# Tetraspanin-31 (tspan31), Danio rerio

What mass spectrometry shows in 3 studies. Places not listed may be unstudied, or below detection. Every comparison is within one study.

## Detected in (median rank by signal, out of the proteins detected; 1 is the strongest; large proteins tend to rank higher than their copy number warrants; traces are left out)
gastrointestinal tract  #1100 of 1700 (1 study)
larval trunk  #4000 of 6800 (1 study)
PAC2 cells  #4200 of 6400 (1 study)